## crc – Catabolite repression control protein, Pseudomonas putida [Q88C91]

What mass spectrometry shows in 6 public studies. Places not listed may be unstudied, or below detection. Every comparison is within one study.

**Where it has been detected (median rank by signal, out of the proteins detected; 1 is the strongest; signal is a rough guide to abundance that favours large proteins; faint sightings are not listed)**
  cultured cells  no. 660 of 1900 (6 studies, 570 to 900)

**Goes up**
  48 h vs 8 h in deepwell plates, in Pseudomonas putida KT2440 engineered strain 2595: 1.6× (n=3)

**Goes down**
  acetate vs glucose as carbon source, in Pseudomonas putida KT2440 wild-type strain cultures: 1.5× (n=3)